**Polypeptide N-acetylgalactosaminyltransferase 9 (GALNT9) in Homo sapiens**

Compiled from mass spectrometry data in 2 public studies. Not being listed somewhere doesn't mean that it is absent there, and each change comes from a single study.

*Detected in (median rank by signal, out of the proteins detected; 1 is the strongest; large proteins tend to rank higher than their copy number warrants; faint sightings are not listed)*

SK-MEL-2 cells; #1300 of 6600 (1 study)
NCI-H2030 cells; #1400 of 6200 (1 study)

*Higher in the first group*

day 4 vs day 0 of neuronal differentiation [H9 human embryonic stem cells differentiating into induced neurons by NGN2 induction]: 7× (n=2)
day 6 vs day 0 of neuronal differentiation [H9 human embryonic stem cells differentiating into induced neurons by NGN2 induction]: 10× (n=2)
day 8 vs day 0 of neuronal differentiation [H9 human embryonic stem cells differentiating into induced neurons by NGN2 induction]: 18× (n=2)
day 10 vs day 0 of neuronal differentiation [H9 human embryonic stem cells differentiating into induced neurons by NGN2 induction]: 33× (n=2)
day 12 vs day 0 of neuronal differentiation [H9 human embryonic stem cells differentiating into induced neurons by NGN2 induction]: 40× (n=2)
CDS2 knockout vs control sgRNA [human K562 leukemia cells]: 1.6× (n=4)

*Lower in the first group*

day 1 vs day 0 of neuronal differentiation [H9 human embryonic stem cells differentiating into induced neurons by NGN2 induction]: 1.4× (n=2)